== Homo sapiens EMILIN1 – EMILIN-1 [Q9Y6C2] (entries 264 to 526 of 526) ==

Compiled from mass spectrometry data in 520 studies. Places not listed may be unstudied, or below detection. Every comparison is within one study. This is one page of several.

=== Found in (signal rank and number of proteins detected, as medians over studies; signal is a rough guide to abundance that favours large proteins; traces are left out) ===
• iPSC-derived astrocytes	rank 2700 of 6900 (3 studies, 75 to 2700)
• HFF-1 cells (Homo sapiens with Monkeypox virus)	rank 1800 of 3000 (1 study)
• high-grade glioma	rank 2300 of 4600 (1 study)
• bone marrow mesenchymal stromal cells	rank 2300 of 4800 (2 studies, 930 to 3700)
• SK-N-BE(2) cells (Homo sapiens with Human alphaherpesvirus 3)	rank 2600 of 5600 (1 study)
• kidney endothelial cells	rank 3300 of 8500 (1 study)
• iPSC-derived podocytes	rank 2100 of 3400 (1 study)
• glioblastoma tumor	rank 2000 of 3100 (1 study)
• astrocytes	rank 2700 of 5600 (1 study)
• OCI-AML2 cells	rank 2600 of 5200 (2 studies, 2300 to 2900)
• bone marrow plasma cells	rank 2800 of 5900 (1 study)
• monocytes	rank 2000 of 3000 (1 study)
• CHME3 cells	rank 2300 of 3800 (1 study)
• olfactory bulb	rank 2200 of 3300 (1 study)
• SaOS-2 cells	rank 2800 of 5400 (2 studies, 2100 to 3500)
• SK-N-BE(2)-C cells	rank 2800 of 4700 (1 study)
• ME-1 cells	rank 3100 of 5800 (1 study)
• white matter	rank 3400 of 6900 (1 study)
• embryoid bodies	rank 3500 of 7200 (1 study)
• lung endothelial cells	rank 3900 of 8500 (1 study)
• blood outgrowth endothelial cells	rank 3900 of 8300 (1 study)
• osteosarcoma cells	rank 3600 of 7100 (1 study)
• DAOY cells	rank 3600 of 7000 (1 study)
• lung microvascular endothelial cells	rank 3000 of 4600 (1 study)
• giant cell tumor of bone cells	rank 3700 of 7000 (1 study)
• KG-1a cells	rank 3400 of 6000 (1 study)
• SEM cells	rank 4100 of 8100 (1 study)
• brain	rank 3300 of 5100 (1 study)
• THP-1 cells	rank 3700 of 6100 (1 study)
• HepG2 cells	rank 4300 of 8200 (4 studies, 2100 to 5700)
• KG-1 cells	rank 3800 of 6000 (1 study)
• NB4 cells	rank 3800 of 6000 (1 study)
• 1321N1 cells	rank 5100 of 11000 (1 study)
• embryonic stem cells	rank 4800 of 9000 (1 study)
• AML cells	rank 4000 of 6000 (1 study)
• cardiac endothelial cells	rank 4800 of 8400 (1 study)
• iPSC-derived macrophages	rank 5500 of 9100 (1 study)
• HCT116 cells	rank 5400 of 9000 (1 study)

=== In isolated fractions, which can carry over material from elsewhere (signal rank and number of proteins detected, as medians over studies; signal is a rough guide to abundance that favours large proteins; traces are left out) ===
• breast fibroblasts, extracellular vesicles	rank 12 of 1100 (1 study)
• iPSC-derived cardiac fibroblast matrix, decellularized extracellular matrix	rank 66 of 5700 (1 study)
• lung fibroblasts, extracellular matrix	rank 28 of 850 (1 study)
• engineered vascular tissue, ECM-enriched extract (guanidine)	rank 87 of 7800 (1 study)
• dermal fibroblasts, extracellular matrix	rank 37 of 1400 (1 study)
• vascular smooth muscle cells, extracellular matrix	rank 25 of 480 (1 study)
• NB-19 cells, culture medium	rank 32 of 750 (1 study)
• lung, extracellular matrix	rank 21 of 320 (1 study)
• pancreatic stellate cells, cell surface	rank 54 of 1800 (1 study)
• MIHA cells, extracellular vesicles	rank 55 of 1800 (1 study)
• cardiac progenitor cells, extracellular vesicles	rank 46 of 960 (2 studies, 33 to 58)
• ovary, extracellular matrix-enriched fraction	rank 22 of 220 (1 study)
• Kelly cells, culture medium	rank 42 of 690 (1 study)
• lung, insoluble fraction	rank 61 of 1400 (1 study)
• brain tumor, extracellular matrix	rank 31 of 340 (1 study)
• kidney organoids, extracellular matrix	rank 110 of 3500 (1 study)
• lung scaffold, decellularized extracellular matrix	rank 40 of 480 (1 study)
• omentum, extracellular matrix	rank 50 of 730 (1 study)
• cerebral cortex, microvessels	rank 160 of 6100 (1 study)
• palmar fascia, decellularized extracellular matrix	rank 42 of 430 (1 study)
• platelets, secretome	rank 94 of 1900 (1 study)
• glomerulus, extracellular matrix-enriched fraction	rank 79 of 1100 (1 study)
• fimbria, extracellular matrix-enriched fraction	rank 28 of 110 (1 study)
• placenta, extracellular matrix	rank 93 of 1100 (1 study)
• ASC52telo cells, extracellular vesicles	rank 180 of 3700 (1 study)
• mesenchymal stromal cells, extracellular vesicles	rank 140 of 2200 (1 study)
• fallopian tube, extracellular matrix-enriched fraction	rank 35 of 120 (1 study)
• adipocytes, culture medium	rank 130 of 1600 (1 study)
• left ventricle, extracellular matrix	rank 44 of 190 (1 study)
• LN-229 cells, culture medium	rank 45 of 200 (1 study)
• adipose-derived stem cells, culture medium	rank 89 of 700 (1 study)
• skin, soluble ECM extract	rank 89 of 700 (1 study)
• hippocampus, extracellular matrix	rank 79 of 500 (1 study)
• bone marrow mesenchymal stromal cells, culture medium	rank 160 of 1900 (1 study)
• prefrontal cortex, extracellular matrix	rank 71 of 350 (1 study)
• breast, extracellular matrix	rank 90 of 540 (1 study)
• dental pulp stem cells, culture medium	rank 190 of 2300 (1 study)
• osteochondral explant culture medium, culture medium	rank 83 of 450 (1 study)
• pancreatic stellate cells, culture medium	rank 130 of 1100 (1 study)
• NCI-H358 cells in decellularized lung scaffold, extracellular matrix extract (Homo sapiens with Rattus norvegicus)	rank 220 of 3000 (1 study)
• adipose-derived mesenchymal stromal cells, culture medium	rank 120 of 870 (4 studies, 110 to 220)
• articular cartilage explants, culture medium	rank 90 of 460 (1 study)
• stem cells from human exfoliated deciduous teeth, culture medium	rank 200 of 2100 (1 study)
• blood plasma, extracellular vesicles	rank 230 of 2500 (3 studies, 170 to 450)
• aorta, anion exchange late peak	rank 160 of 1200 (1 study)
• skin fibroblasts, extracellular vesicles	rank 100 of 520 (1 study)
• leukocyte- and platelet-rich fibrin, culture medium	rank 140 of 900 (1 study)
• dermal fibroblasts, culture medium	rank 180 of 1500 (2 studies, 100 to 270)
• bone marrow mesenchymal stem cells, culture medium	rank 150 of 870 (1 study)
• LN-18 cells, culture medium	rank 120 of 510 (1 study)
• IMR-90 cells, lysosomes	rank 190 of 1300 (1 study)
• amniotic mesenchymal stem cells, culture medium	rank 160 of 970 (1 study)
• mesenchymal stem cells, culture medium	rank 160 of 950 (1 study)
• IMR-90 cells, insoluble fraction	rank 440 of 7300 (1 study)
• liver, low-speed pellet	rank 320 of 3600 (1 study)
• 3D bone model, culture medium	rank 280 of 2300 (1 study)
• aortic valve, core matrisome extract	rank 160 of 740 (1 study)
• iPSC-derived cardiomyocytes, culture medium	rank 240 of 1500 (1 study)
• trophectoderm stem cells, cell surface	rank 190 of 1000 (1 study)
• fibroblasts, culture medium	rank 150 of 620 (1 study)
• WI-26 fibroblasts, culture medium	rank 280 of 2000 (1 study)
• kidney tubulointerstitium, extracellular matrix-enriched fraction	rank 260 of 1500 (1 study)
• cancer-associated fibroblasts, culture medium	rank 340 of 2300 (2 studies, 41 to 630)
• aorta, anion exchange early peak	rank 240 of 1200 (1 study)
• HFFF-TERT fibroblasts, cell surface	rank 310 of 1900 (2 studies, 140 to 480)
• aorta, whole extract	rank 270 of 1200 (1 study)
• placental mesenchymal stromal cells, extracellular vesicles	rank 250 of 880 (1 study)
• fibroblasts, organelles (Homo sapiens with Murine respirovirus)	rank 690 of 6700 (1 study)
• vascular smooth muscle cells, extracellular vesicles	rank 410 of 2300 (2 studies, 96 to 720)
• lung, extracellular vesicles	rank 370 of 1800 (1 study)
• endometrial tumor, extracellular vesicles	rank 260 of 900 (1 study)
• AC16 cells, extracellular vesicles	rank 400 of 2000 (1 study)
• brain microvessels, microvessels	rank 380 of 1600 (1 study)
• fibroblasts, organelles	rank 780 of 6700 (1 study)
• HS-5 cells, culture medium	rank 420 of 1900 (1 study)
• blood plasma, depleted of abundant proteins	rank 420 of 1600 (3 studies, 390 to 470)
• HUVEC, extracellular matrix deposit	rank 430 of 1700 (1 study)
• engineered vascular tissue, soluble extract	rank 960 of 8100 (1 study)
• appendix, lysosome-enriched fraction	rank 500 of 2100 (1 study)
• myotubes, culture medium	rank 550 of 2500 (1 study)
• HF-TERT fibroblasts, cell surface (Homo sapiens with human cytomegalovirus)	rank 470 of 1700 (1 study)
• fibroblasts, nucleus (Homo sapiens with Murine respirovirus)	rank 1100 of 6600 (1 study)
• RS4;11 cells, cell surface	rank 710 of 2600 (1 study)
• angular gyrus, sarkosyl-insoluble fraction	rank 1300 of 7500 (1 study)
• fibroblasts, nucleus	rank 1200 of 6600 (1 study)
• SK-N-BE(2)-C cells, plasma membrane	rank 1100 of 4900 (1 study)
• SK-N-AS cells, plasma membrane	rank 1200 of 4400 (1 study)
• neuroblastoma xenograft, plasma membrane	rank 1200 of 4400 (1 study)
• NB-EBC1 cells, plasma membrane	rank 1400 of 5000 (1 study)

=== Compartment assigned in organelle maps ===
• endoplasmic reticulum (UniProt gives secreted and extracellular space)	MRC-5 cells, fibroblasts

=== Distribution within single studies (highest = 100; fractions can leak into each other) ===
• bone cancer cell lines 100, autonomic ganglia cancer cell lines 88, central nervous system cancer cell lines 67, thyroid cancer cells 11, down to biliary tract cancer cell lines 8
• hepatic stellate cells 100, liver sinusoidal endothelial cells 45, Kupffer cells 2
• foreskin fibroblasts 100, embryoid bodies 14, induced pluripotent stem cells 11
• foreskin fibroblasts 100, embryoid bodies 29, embryonic stem cells 21
• foreskin fibroblasts 100, embryonic stem cells 20, embryoid bodies 19
• RS4;11 cells cell surface 100, TOM-1 cells cell surface 62, SEM cells cell surface 25, SUP-B15 cells cell surface 18, down to BV-173 cells cell surface 8
• OCI-AML2 cells 100, ME-1 cells 87, SD-1 cells 81, KG-1a cells 70, down to MM6 cells 25
• RCH-ACV cells 100, TMD5 cells 78, SUP-B15 cells 75, SEM cells 69, down to COG-LL-394h cells 11
• fibroblastic foci 100, mature scar 76, lung alveoli 25
• SK-N-AS cells 100, CAL-33 cells 48, HEK293T cells 29, Jurkat cells 20
• skull 100, vertebra 46, pelvis 41
• white adipose tissue 100, stromal vascular fraction 7
• HepG2 cells 100, Huh7 cells 30, Hep3B cells 27, HuH-6 cells 26, down to HLF cells 4
• cancer-associated fibroblasts culture medium 100, colorectal cancer cell lines culture medium 22, lung cancer cell lines culture medium 18, pancreatic cancer cell lines culture medium 17
• HepG2 cells 100, Huh7 cells 29, Hep3B cells 27, Huh-6 cells 26, down to HLF cells 4
• gastric tumor stroma 100, gastric tumor tissue immune cells 38, gastric tumor tissue 3
• fractions of aorta: anion exchange late peak 100, anion exchange early peak 68, whole extract 39
• fractions of aorta: anion exchange late peak 100, whole extract 34, heparin cation exchange peak 10

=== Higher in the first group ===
• 6 Gy irradiation (48 h) vs untreated, in PBRM1 knockout cells [human 1BR3-hTERT immortalized fibroblasts]: 2.8× (n=2)
• Alzheimer's disease vs age-matched controls [angular gyrus of human brain, sarkosyl-insoluble fraction]: 1.6× (n=44)
• SARS-CoV-2 infection vs mock [primary human brain astrocytes cultured from healthy cortical tissue]: 1.4× (n=3)
• HIV-1 and SARS-CoV-2 co-infection vs mock [primary human brain astrocytes cultured from healthy cortical tissue]: 1.4× (n=3)
• adipogenic differentiation (14 days) vs undifferentiated [human bone marrow-derived mesenchymal stromal cells expanded in culture]: 2.7× (n=5)
• active MSC-EV preparations vs platelet lysate EV control [extracellular vesicles from conditioned medium of human bone marrow mesenchymal stromal cells vs extracellular vesicles prepared from unconditioned platelet lysate-supplemented culture medium]: 4.1× (n=3)
• 3D culture vs 2D culture [human C3A hepatocellular carcinoma cells]: 3.7× (n=3)
• colorectal cancer vs adenoma [colorectal carcinoma tissue vs colorectal adenoma tissue]: 1.9× (n=30)
• Barrett's esophagus vs normal esophagus [esophageal biopsies from humans]: 3.4× (n=5)
• HSV-1 infection 48 h vs 0 h [human gingival fibroblasts cultured in vitro]: 1.6× (n=3)
• HSV-1 infection 72 h vs 0 h [human gingival fibroblasts cultured in vitro]: 1.5× (n=3)
• CD44 siRNA knockdown vs control [human Hs578T breast cancer cells]: 1.5× (n=3)
• replicative senescent vs proliferative cells [human IMR90 lung fibroblasts]: 1.6× (n=4)
• day 1 vs day 0 of neuronal differentiation [H9 human embryonic stem cells differentiating into induced neurons by NGN2 induction]: 1.7× (n=2)
• day 2 vs day 0 of neuronal differentiation [H9 human embryonic stem cells differentiating into induced neurons by NGN2 induction]: 3.6× (n=2)
• day 4 vs day 0 of neuronal differentiation [H9 human embryonic stem cells differentiating into induced neurons by NGN2 induction]: 5.3× (n=2)
• day 6 vs day 0 of neuronal differentiation [H9 human embryonic stem cells differentiating into induced neurons by NGN2 induction]: 5× (n=2); this study has 3 more such comparisons
• pro-fibrotic conditions (no bFGF, higher seeding density) vs control (bFGF) [decellularized extracellular matrix deposited by iPSC-derived cardiac fibroblasts]: 2.1× (n=3)
• day 3 of neuronal differentiation vs undifferentiated iPSCs [human KOLF2.1J iPSCs differentiated into neurons in culture]: 2.7× (n=5)
• diabetic kidney disease vs non-diseased kidney [formalin-fixed paraffin-embedded kidney explant tissue from humans]: 1.7× (n=5)
• day 34 vs day 22 of differentiation [kidney organoids differentiated from human induced pluripotent stem cells]: 7.7× (n=3)
• lymphocyte-rich hepatocellular carcinoma vs adjacent normal tissue [formalin-fixed paraffin-embedded liver tissue from patients with hepatocellular carcinoma]: 1.6× (n=13)
• severe alcohol-related hepatitis vs healthy liver [RIPA-soluble protein fraction of human liver tissue]: 11× (n=11)
• alcohol-related cirrhosis vs healthy liver [RIPA-soluble protein fraction of human liver tissue]: 5× (n=11)
• severe alcohol-related hepatitis vs alcohol-related cirrhosis [RIPA-soluble protein fraction of human liver tissue]: 2.1× (n=12)
• severe alcohol-related hepatitis vs healthy liver [RIPA-insoluble protein fraction of human liver tissue]: 4.1× (n=11)
• autoimmune hepatitis vs metabolic dysfunction-associated steatotic liver disease [liver tissue of adults]: 1.5× (n=15)
• lung adenocarcinoma vs matched adjacent normal lung [surgically resected lung tissue from lung adenocarcinoma patients]: 2.7× (n=22)
• TGFb1 (20 ng/ml, 5 h) vs untreated, both with control siRNA [conditioned medium of immortalized Duchenne muscular dystrophy human myotubes]: 3.3× (n=3)
• pancreatic ductal adenocarcinoma vs normal [formalin-fixed paraffin-embedded pancreas tissue from people]: 6.1× (n=9)
• IL-1β priming vs unprimed [conditioned medium of placenta-derived mesenchymal stromal cells from human donors]: 1.9× (n=3)
• doxycycline-induced EWSR1-FLI1 knockdown vs untreated [human POE Ewing sarcoma cells with doxycycline-inducible EWSR1-FLI1 shRNA]: 1.6× (n=3)
• day 18 vs day 0 of neuronal induction, 2D culture [human ReNcell neural stem cells differentiated into neurons]: 1.6× (n=2)
• day 3 vs day 0 of neuronal induction, 3D culture [human ReNcell neural stem cells differentiated into neurons]: 2× (n=2)
• day 8 vs day 0 of neuronal induction, 3D culture [human ReNcell neural stem cells differentiated into neurons]: 2.3× (n=2)
• day 18 vs day 0 of neuronal induction, 3D culture [human ReNcell neural stem cells differentiated into neurons]: 3× (n=2)
• differentiated vs undifferentiated, wild type [human SH-SY5Y neuroblastoma cells]: 8× (n=3)
• retinoic acid in 10% FBS for 6 days vs undifferentiated [human SH-SY5Y neuroblastoma cells]: 6.9× (n=3)
• retinoic acid then retinoic acid plus TPA in 10% FBS for 6 days vs undifferentiated [human SH-SY5Y neuroblastoma cells]: 2.9× (n=3)
• retinoic acid in 3% FBS for 6 days vs undifferentiated [human SH-SY5Y neuroblastoma cells]: 4× (n=3)
• retinoic acid then retinoic acid plus TPA in 3% FBS for 6 days vs undifferentiated [human SH-SY5Y neuroblastoma cells]: 2.9× (n=3)
• 2 days after wounding vs 1 day after wounding [full-thickness skin biopsies from leg wounds of healthy older adults]: 1.5× (n=14)
• leiomyosarcoma vs undifferentiated pleomorphic sarcoma [formalin-fixed paraffin-embedded soft tissue sarcoma tumours from patients]: 3.2× (n=10)
• sham-irradiated cultures at 7 days vs 1 day [3D aggregates of human embryonic stem cell-derived cardiomyocytes (H9 line), 60 days old]: 3.4× (n=5)
• Sertoli cell only syndrome vs obstructive azoospermia with normal spermatogenesis [formalin-fixed paraffin-embedded testis biopsies from men with azoospermia]: 2.3× (n=9)
• CKD stage 5 vs CKD stage 1 [urine of adult people]: 3.4× (n=9)
• aging vs control [human WI-38 fibroblast cells]: 2.9×

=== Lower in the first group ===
• BRAF inhibitor-resistant vs sensitive A375 cells [human A375 melanoma cells]: quantified only in Sensitive (n=3)
• riboflavin-deficient vs 1 µM riboflavin medium, 96 h [human A375 melanoma cells]: 1.7× (n=5)
• riboflavin-deficient vs 1 µM riboflavin medium, 144 h [human A375 melanoma cells]: 1.6× (n=5)
• CR-1-31-B (10 nM, 36 h) vs DMSO [human A375 melanoma cells]: quantified only in A375 DMSO (n=4)
• adrenocortical tumour vs normal adrenal tissue [adrenal gland tissue from children]: 8.6× (n=32)
• term vs second trimester gestation [extracellular vesicles isolated from human amniotic fluid]: 7.7× (n=6)
• CHIR99021 vs untreated [concentrated conditioned medium of human bone marrow-derived multipotent stromal cells cultured in serum-free medium]: 1.6× (n=4)
• CHIR99021 plus IFN-gamma vs untreated [concentrated conditioned medium of human bone marrow-derived multipotent stromal cells cultured in serum-free medium]: 1.9× (n=4)
• atheromatous plaque vs healthy artery [human carotid artery tissue]: quantified only in Healthy (n=5)
• schizophrenia patient-derived vs healthy control-derived [cerebral organoids (35-40 days in vitro) differentiated from human induced pluripotent stem cells]: 1.4× (n=8)
• colorectal cancer tumor vs adjacent normal tissue [colon tissue from colorectal cancer patients]: 1.7× (n=45)
• HSV-1 RF (3 h) vs mock [cytoplasmic fraction of primary human foreskin fibroblasts]: 2.4× (n=3)
• HSV-1 RF (3 h) vs mock [nuclear fraction of primary human foreskin fibroblasts]: 2.6× (n=3)
• TM9SF2 knockdown vs non-targeting shRNA control [human H460 lung cancer cells]: 2.2× (n=3)
• JMJD5 knockout vs wild type [human HepG2 cells]: 2.2× (n=3)
• monkeypox virus infection (24 h) vs mock infection (24 h) [human HFF-1 foreskin fibroblast cells]: 1.9× (n=5)
• Inflachromene (5 days) vs untreated [proliferative early-passage human IMR90 lung fibroblasts]: 2.2× (n=3)
• 8 uM Bortezomib (4 h) vs untreated, senescent cells [human IMR90 lung fibroblasts]: 1.8× (n=4)
• iPSC 201B7 vs parental dermal fibroblasts [human induced pluripotent stem cells 201B7 vs human dermal fibroblasts HDF1388 in culture]: 28× (n=3)
• pitavastatin (24 h) vs DMSO, in LacZ-expressing cells [chronically BRAF-inhibitor adapted human K029A melanoma cells]: 1.5× (n=3)
• hepatocellular carcinoma tumor vs adjacent non-tumorous liver [immune cell-depleted cell pellets (tumor, hepatocyte and stromal cells) from liver tissue of patients with hepatocellular carcinoma]: 4.7× (n=29)
• doxycycline-induced expanded PABPN1 (Ala16) vs vehicle [soluble nuclear fraction of human MB135 myoblasts with inducible PABPN1 Ala16]: 1.8× (n=3)
• formalin-fixed paraffin-embedded vs fresh frozen preservation [WHO grade I meningioma tumour tissue from patients]: 2.3× (n=8)
• baicalein vs control, both stimulated with TGF-β1 [human MRC-5 lung fibroblast cells]: 2.5× (n=3)
• SETDB1 knockdown vs control siRNA, both with TGFb1 [conditioned medium of immortalized Duchenne muscular dystrophy human myotubes]: 2.2× (n=3)
• 10 µM TBBPS vs DMSO (4 days) [in vitro differentiated human SGBS adipocytes]: 2× (n=4)
• rosiglitazone vs DMSO (8 days) [in vitro differentiated human SGBS adipocytes]: 1.8× (n=3)
• 10 µM TBBPS vs DMSO (8 days) [in vitro differentiated human SGBS adipocytes]: 1.9× (n=4)
• 10 µM TCBPS vs DMSO (8 days) [in vitro differentiated human SGBS adipocytes]: 1.9× (n=4)
• differentiation for 10 days vs undifferentiated, wild type [human SH-SY5Y neuroblastoma cells]: 3.6× (n=3)
• periprosthetic joint infection vs non-infectious arthroplasty failure [sonicate fluid from arthroplasty components removed at revision surgery from people]: 3.1× (n=24)
• TNFRSF11B overexpression vs control [conditioned medium of human umbilical cord mesenchymal stem cells]: 1.7× (n=3)
• TBXT-inhibiting DARPin D4 vs control DARPin E3_5, both with IGFBP3 knockout [human UM-Chor1 chordoma cells expressing Cas9]: 10× (n=3)
• CKD stage 3 vs healthy controls [urine of adult people]: 3.3× (n=6)

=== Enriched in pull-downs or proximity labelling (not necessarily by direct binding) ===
• guanidine-extracted ECM-enriched fraction vs tissue lysis buffer soluble fraction [engineered vascular tissues (fibrin-based 3D hydrogels) from primary human aortic smooth muscle cells, deglycosylated]: 9.7× (n=7)
• IFNAR1-TurboID vs Lyn11-GFP-TurboID, both with IFN-α2 for 20 min [streptavidin pull-downs of biotinylated proteins from human MRC-5/hTERT lung fibroblasts expressing TurboID fusions]: 3.6× (n=3)
• PLAU pull-down vs BSA control [streptavidin pull-downs of glycan-crosslinked ligand-receptor complexes from human pancreatic stellate cells (PSC line)]: 22× (n=3)
• HA-NPHP4 wild-type pull-down vs HA-GFP alone [anti-HA pull-downs from human SK-N-BE2 neuroblastoma cells expressing HA-tagged proteins]: quantified only in NPHP4 WT (n=4)
• HA-NPHP4 S862N pull-down vs HA-GFP alone [anti-HA pull-downs from human SK-N-BE2 neuroblastoma cells expressing HA-tagged proteins]: quantified only in NPHP4 S862N (n=4)

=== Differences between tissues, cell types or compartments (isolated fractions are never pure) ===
• amniotic mesenchymal stem cell medium vs amniotic epithelial cell medium [Homo sapiens culture medium]: quantified only in hAMSC medium (n=3)
• anion exchange late peak vs protein extract [guanidine-HCl extracts of thoracic aortic aneurysm tissue from patients]: 2.4× higher (n=3)
• anion exchange late peak vs early peak [guanidine-HCl extracts of thoracic aortic aneurysm tissue from patients]: 1.7× higher (n=3)
• heparin cation exchange peak vs protein extract [guanidine-HCl extracts of thoracic aortic aneurysm tissue from patients]: 3.3× lower (n=4)
• blood outgrowth endothelial cells vs umbilical vein endothelial cells, both untreated [Homo sapiens]: 3.8× lower (n=3)
• CAF secretome vs colorectal cancer cell secretome [Homo sapiens culture medium]: 4.3× higher (n=9)
• P1 subpopulation vs unfractionated bulk sEVs [Homo sapiens cardiac progenitor cells extracellular vesicles]: 3.6× lower (n=4)
• P2 subpopulation vs unfractionated bulk sEVs [Homo sapiens cardiac progenitor cells extracellular vesicles]: 2× higher (n=4)
• P1 vs P2 subpopulation [small extracellular vesicles from human cardiac progenitor cell cultures, SEC-separated]: 6.5× lower (n=4)
• P3 vs P2 subpopulation [small extracellular vesicles from human cardiac progenitor cell cultures, SEC-separated]: 1.7× lower (n=4)
• artery vs adjacent parenchyma, non-demented control [Homo sapiens]: quantified only in Control artery (n=4)
• cultured fibroblasts vs cultured keratinocytes [Homo sapiens]: quantified only in fibroblasts (n=5)
• epithelium overlying fibroblastic foci vs IPF alveoli [laser-capture microdissected formalin-fixed lung tissue from humans]: 2.3× lower (n=11)
• FOXJ1-positive vs FOXJ1-negative epithelium [laser-microdissected epithelial cells from human fallopian tube lesions and high-grade serous carcinoma]: 2.4× lower (n=25)
• fibroblastic focus vs adjacent alveoli [Homo sapiens]: 3.7× higher (n=6)
• fibroblastic foci vs IPF alveoli [laser-capture microdissected formalin-fixed lung tissue from humans]: 2.9× higher (n=12)
• fibroblasts vs iPSCs [Homo sapiens]: 6.6× higher (n=3)
• foreskin fibroblasts vs H9 embryonic stem cells [Homo sapiens]: 4.4× higher (n=3)
• foreskin fibroblasts vs HS980 embryonic stem cells [Homo sapiens]: 5× higher (n=3)
• nuclear vs cytoplasmic fraction, mock-infected [Homo sapiens foreskin fibroblasts]: 2.7× higher (n=3)
• tumor cell regions vs cancer-associated fibroblast regions [Homo sapiens]: 39× lower (n=3)
• hepatic stellate cells vs hepatocytes [Homo sapiens]: quantified only in Stellate cells (n=3)
• HepG2 cells vs PH5CH hepatocytes [Homo sapiens]: 17× higher (n=3)
• blood vessels vs alveoli [laser-microdissected formalin-fixed paraffin-embedded lung sections from people with idiopathic pulmonary fibrosis]: 5.2× higher (n=3)
• extracellular vesicle fraction vs soluble factor fraction [serum-free conditioned medium of human MRC5 lung fibroblasts]: 3.9× higher (n=5)
• stroma vs tumor epithelium [Homo sapiens]: 13× higher (n=15)
• RS4;11 B-ALL cells vs EBV B lymphoblastoid cells [Homo sapiens cell surface]: quantified only in RS4;11 (n=3)
• skull vs pelvis [Homo sapiens]: 2.4× higher (n=15)
• skull vs vertebra [Homo sapiens]: 2.2× higher (n=15)
• tumor cell compartment vs stroma compartment, primary tumor [Homo sapiens]: 34× lower (n=12)
• whole adipose tissue vs stromal vascular fraction [Homo sapiens]: 13× higher (n=7)